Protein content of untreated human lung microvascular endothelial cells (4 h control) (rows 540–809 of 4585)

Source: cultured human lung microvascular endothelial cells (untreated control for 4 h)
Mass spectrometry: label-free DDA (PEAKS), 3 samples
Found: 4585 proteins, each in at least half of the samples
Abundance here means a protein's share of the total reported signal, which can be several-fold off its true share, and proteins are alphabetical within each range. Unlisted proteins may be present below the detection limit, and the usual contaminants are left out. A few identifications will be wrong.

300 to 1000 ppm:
ACADVL Very long-chain specific acyl-CoA dehydrogenase, mitochondrial
ACAT2 Acetyl-CoA acetyltransferase, cytosolic
ACO1 Cytoplasmic aconitate hydratase
ADAM15 Disintegrin and metalloproteinase domain-containing protein 15
ADH5 Alcohol dehydrogenase class-3
AGK Acylglycerol kinase, mitochondrial
ANXA11 Annexin A11
ANXA3 Annexin A3
AP2B1 AP-2 complex subunit beta
APEX1 DNA repair nuclease/redox regulator APEX1
APP Amyloid-beta precursor protein
ARCN1 Coatomer subunit delta
ARF4 ADP-ribosylation factor 4
ARF6 ADP-ribosylation factor 6
ARHGAP18 Rho GTPase-activating protein 18
ARRB1 Beta-arrestin-1
ATIC Bifunctional purine biosynthesis protein ATIC
ATP1A1 Sodium/potassium-transporting ATPase subunit alpha-1
ATP1B3 Sodium/potassium-transporting ATPase subunit beta-3
ATP2A2 Sarcoplasmic/endoplasmic reticulum calcium ATPase 2
ATP5F1C ATP synthase F(1) complex subunit gamma, mitochondrial
ATP5PO ATP synthase peripheral stalk subunit OSCP, mitochondrial
ATP6V1B2 V-type proton ATPase subunit B, brain isoform
BCAP31 B-cell receptor-associated protein 31
BCAT1 Branched-chain-amino-acid aminotransferase, cytosolic
BOLA2 BolA-like protein 2
CACYBP Calcyclin-binding protein
CAPG Macrophage-capping protein
CAPN1 Calpain-1 catalytic subunit
CARHSP1 Calcium-regulated heat-stable protein 1
CBX1 Chromobox protein homolog 1
CBX3 Chromobox protein homolog 3
CCN1 CCN family member 1
CD63 CD63 antigen
CDKN2A Cyclin-dependent kinase inhibitor 2A
CHMP4B Charged multivesicular body protein 4b
CLTA Clathrin light chain A
CNN2 Calponin-2
CNN3 Calponin-3
CNPY4 Protein canopy homolog 4
COPB1 Coatomer subunit beta
COPS2 COP9 signalosome complex subunit 2
CORO1B Coronin-1B
COX6B1 Cytochrome c oxidase subunit 6B1
CSE1L Exportin-2
CTNNB1 Catenin beta-1
CUL4B Cullin-4B
CYC1 Cytochrome c1, heme protein, mitochondrial
CZIB CXXC motif containing zinc binding protein
DAB2 Disabled homolog 2
DAZAP1 DAZ-associated protein 1
DDAH2 Putative hydrolase DDAH2
DDB1 DNA damage-binding protein 1
DDX39B Spliceosome RNA helicase DDX39B
DDX6 Probable ATP-dependent RNA helicase DDX6
DENND10 DENN domain-containing protein 10
DLD Dihydrolipoyl dehydrogenase, mitochondrial
DNAJC11 DnaJ homolog subfamily C member 11
DNM1L Dynamin-1-like protein
DPYSL3 Dihydropyrimidinase-related protein 3
DYNC1LI2 Cytoplasmic dynein 1 light intermediate chain 2
DYSF Dysferlin
EIF2S1 Eukaryotic translation initiation factor 2 subunit 1
EIF3B Eukaryotic translation initiation factor 3 subunit B
EIF3C Eukaryotic translation initiation factor 3 subunit C
EIF4A1 Eukaryotic initiation factor 4A-I
EIF5 Eukaryotic translation initiation factor 5
ENG Endoglin
EPHA2 Ephrin type-A receptor 2
EPHX1 Epoxide hydrolase 1
ERAP1 Endoplasmic reticulum aminopeptidase 1
ERO1A ERO1-like protein alpha
ERP29 Endoplasmic reticulum resident protein 29
ERP44 Endoplasmic reticulum resident protein 44
ESYT2 Extended synaptotagmin-2
ETFB Electron transfer flavoprotein subunit beta
EWSR1 RNA-binding protein EWS
FAP Prolyl endopeptidase FAP
FBL rRNA 2'-O-methyltransferase fibrillarin
FBLIM1 Filamin-binding LIM protein 1
FERMT2 Fermitin family homolog 2
FIS1 Mitochondrial fission 1 protein
FKBP10 Peptidyl-prolyl cis-trans isomerase FKBP10
FKBP5 Peptidyl-prolyl cis-trans isomerase FKBP5
FLOT1 Flotillin-1
FNDC3B Fibronectin type III domain-containing protein 3B
FPGS Folylpolyglutamate synthase, mitochondrial
FXR1 RNA-binding protein FXR1
GCN1 Stalled ribosome sensor GCN1
GFUS GDP-L-fucose synthase
GIPC3 PDZ domain-containing protein GIPC3
GLRX3 Glutaredoxin-3
GNE Bifunctional UDP-N-acetylglucosamine 2-epimerase/N-acetylmannosamine kinase
GPX1 Glutathione peroxidase 1
GRHPR Glyoxylate reductase/hydroxypyruvate reductase
GRN Progranulin
GSR Glutathione reductase, mitochondrial
H3-7 Histone H3-7
HACD3 Very-long-chain (3R)-3-hydroxyacyl-CoA dehydratase 3
HCLS1 Hematopoietic lineage cell-specific protein
HEBP1 Heme-binding protein 1
HERC4 Probable E3 ubiquitin-protein ligase HERC4
HINT1 Adenosine 5'-monophosphoramidase HINT1
HMGB2 High mobility group protein B2
HMGN1 Non-histone chromosomal protein HMG-14
HSD17B10 3-hydroxyacyl-CoA dehydrogenase type-2
HSD17B12 Very-long-chain 3-oxoacyl-CoA reductase
HSP90AA4P Putative heat shock protein HSP 90-alpha A4
IARS2 Isoleucine--tRNA ligase, mitochondrial
IGF2BP3 Insulin-like growth factor 2 mRNA-binding protein 3
ILF3 Interleukin enhancer-binding factor 3
ILK Scaffold protein ILK
IPO7 Importin-7
ITGAV Integrin alpha-V
ITPR3 Inositol 1,4,5-trisphosphate-gated calcium channel ITPR3
ITPRIP Inositol 1,4,5-trisphosphate receptor-interacting protein
KIF13A Kinesin-like protein KIF13A
KPNA2 Importin subunit alpha-1
KTN1 Kinectin
LACTB Serine beta-lactamase-like protein LACTB, mitochondrial
LAMB1 Laminin subunit beta-1
LAMP2 Lysosome-associated membrane glycoprotein 2
LIMA1 LIM domain and actin-binding protein 1
LMNB1 Lamin-B1
LRSAM1 E3 ubiquitin-protein ligase LRSAM1
LSM2 U6 snRNA-associated Sm-like protein LSm2
LTV1 Protein LTV1 homolog
MANF Mesencephalic astrocyte-derived neurotrophic factor
MAP7D3 MAP7 domain-containing protein 3
MARCKSL1 MARCKS-related protein
MCTS1 Malignant T-cell-amplified sequence 1
MFN2 Mitofusin-2
MRPS5 Small ribosomal subunit protein uS5m
MTCH1 Mitochondrial carrier homolog 1
MTHFD1 C-1-tetrahydrofolate synthase, cytoplasmic
MYCT1 Myc target protein 1
MYO5A Unconventional myosin-Va
NAGK N-acetyl-D-glucosamine kinase
NAP1L4 Nucleosome assembly protein 1-like 4
NDUFA10 NADH dehydrogenase [ubiquinone] 1 alpha subcomplex subunit 10, mitochondrial
NDUFA13 NADH dehydrogenase [ubiquinone] 1 alpha subcomplex subunit 13
NDUFA4 Cytochrome c oxidase subunit NDUFA4
NES Nestin
NFKB1 Nuclear factor NF-kappa-B p105 subunit
NME1 Nucleoside diphosphate kinase A
NNMT Nicotinamide N-methyltransferase
NSFL1C NSFL1 cofactor p47
NUDC Nuclear migration protein nudC
NUP88 Nuclear pore complex protein Nup88
OCIAD2 OCIA domain-containing protein 2
OGDH 2-oxoglutarate dehydrogenase complex component E1
OLA1 Obg-like ATPase 1
OTUB1 Ubiquitin thioesterase
PAAF1 Proteasomal ATPase-associated factor 1
PAFAH1B1 Platelet-activating factor acetylhydrolase IB subunit beta
PAICS Bifunctional phosphoribosylaminoimidazole carboxylase/phosphoribosylaminoimidazole succinocarboxamide synthetase
PCMT1 Protein-L-isoaspartate(D-aspartate) O-methyltransferase
PDLIM4 PDZ and LIM domain protein 4
PEPD Xaa-Pro dipeptidase
PGLS 6-phosphogluconolactonase
PGRMC2 Membrane-associated progesterone receptor component 2
PHPT1 14 kDa phosphohistidine phosphatase
PLBD2 Putative phospholipase B-like 2
PLXNA2 Plexin-A2
PPA1 Inorganic pyrophosphatase
PPM1G Protein phosphatase 1G
PRDX4 Peroxiredoxin-4
PROCR Endothelial protein C receptor
PRPF19 Pre-mRNA-processing factor 19
PRPF3 U4/U6 small nuclear ribonucleoprotein Prp3
PRPF6 Pre-mRNA-processing factor 6
PRPF8 Pre-mRNA-processing-splicing factor 8
PRXL2A Peroxiredoxin-like 2A
PSAP Prosaposin
PSMA2 Proteasome subunit alpha type-2
PSMB4 Proteasome subunit beta type-4
PSMC1 26S proteasome regulatory subunit 4
PSMC6 26S proteasome regulatory subunit 10B
PSMD11 26S proteasome non-ATPase regulatory subunit 11
PSMD12 26S proteasome non-ATPase regulatory subunit 12
PTMS Parathymosin
PUF60 60 kDa poly(U)-binding-splicing factor
PVR Poliovirus receptor
RAB1A Ras-related protein Rab-1A
RABGGTA Geranylgeranyl transferase type-2 subunit alpha
RAC1 Ras-related C3 botulinum toxin substrate 1
RALA Ras-related protein Ral-A
RANBP1 Ran-specific GTPase-activating protein
RASIP1 Ras-interacting protein 1
RBM3 RNA-binding protein 3
RDX Radixin
RHOA Transforming protein RhoA
RPL13 Large ribosomal subunit protein eL13
RPL27A Large ribosomal subunit protein uL15
RPL34 Large ribosomal subunit protein eL34
RPS14 40S ribosomal protein S14
RPS25 Small ribosomal subunit protein eS25
RPS27A Ubiquitin-ribosomal protein eS31 fusion protein
RPS7 Small ribosomal subunit protein eS7
RTRAF RNA transcription, translation and transport factor protein
RUVBL2 RuvB-like 2
SCARB2 Lysosome membrane protein 2
SCRN1 Secernin-1
SDHB Succinate dehydrogenase [ubiquinone] iron-sulfur subunit, mitochondrial
SEC13 Protein SEC13 homolog
SEC61B Protein transport protein Sec61 subunit beta
SEPTIN11 Septin-11
SERPINB8 Serpin B8
SF3B1 Splicing factor 3B subunit 1
SF3B3 Splicing factor 3B subunit 3
SIPA1L1 Signal-induced proliferation-associated 1-like protein 1
SKP1 S-phase kinase-associated protein 1
SLC16A3 Monocarboxylate transporter 4
SLC25A13 Electrogenic aspartate/glutamate antiporter SLC25A13, mitochondrial
SNCG Gamma-synuclein
SNRNP200 U5 small nuclear ribonucleoprotein 200 kDa helicase
SNRPD1 Small nuclear ribonucleoprotein Sm D1
SNRPF Small nuclear ribonucleoprotein F
SNRPGP15 Putative small nuclear ribonucleoprotein G-like protein 15
SPTLC1 Serine palmitoyltransferase 1
SRP72 Signal recognition particle subunit SRP72
STAB1 Stabilin-1
STOML2 Stomatin-like protein 2, mitochondrial
STT3B Dolichyl-diphosphooligosaccharide--protein glycosyltransferase subunit STT3B
STX7 Syntaxin-7
SULT1A3 Sulfotransferase 1A3
SURF4 Surfeit locus protein 4
TAGLN Transgelin
TARS1 Threonine--tRNA ligase 1, cytoplasmic
TBRG4 FAST kinase domain-containing protein 4
TFRC Transferrin receptor protein 1
TIAL1 Nucleolysin TIAR
TMED10 Transmembrane emp24 domain-containing protein 10
TMED7 Transmembrane emp24 domain-containing protein 7
TPP1 Tripeptidyl-peptidase 1
TSPO Peripheral-type benzodiazepine receptor
TWF2 Twinfilin-2
U2AF2 Splicing factor U2AF 65 kDa subunit
UAP1 UDP-N-acetylhexosamine pyrophosphorylase
UBAP2L Ubiquitin-associated protein 2-like
UBC Polyubiquitin-C
UBE3C Ubiquitin-protein ligase E3C
UPF1 Regulator of nonsense transcripts 1
USP47 Ubiquitin carboxyl-terminal hydrolase 47
UTRN Utrophin
VAPA Vesicle-associated membrane protein-associated protein A
VPS26A Vacuolar protein sorting-associated protein 26A
VPS29 Vacuolar protein sorting-associated protein 29
XPNPEP1 Xaa-Pro aminopeptidase 1
YBX3 Y-box-binding protein 3

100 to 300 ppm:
AGPS Alkyldihydroxyacetonephosphate synthase, peroxisomal
ATP5PB ATP synthase peripheral stalk subunit b, mitochondrial
BAX Apoptosis regulator BAX
CAPRIN1 Caprin-1
COX7A2 Cytochrome c oxidase subunit 7A2, mitochondrial
DDOST Dolichyl-diphosphooligosaccharide--protein glycosyltransferase 48 kDa subunit
F11R Junctional adhesion molecule A
FDXR NADPH:adrenodoxin oxidoreductase, mitochondrial
GAK Cyclin-G-associated kinase
GSTK1 Glutathione S-transferase kappa 1
HNRNPDL Heterogeneous nuclear ribonucleoprotein D-like
LUC7L2 Putative RNA-binding protein Luc7-like 2
NMT1 Glycylpeptide N-tetradecanoyltransferase 1
PALMD Palmdelphin
PDLIM7 PDZ and LIM domain protein 7
PRKAR1A cAMP-dependent protein kinase type I-alpha regulatory subunit
PSME3 Proteasome activator complex subunit 3
SDCBP Syntenin-1
UBA6 Ubiquitin-like modifier-activating enzyme 6
VPS13C Intermembrane lipid transfer protein VPS13C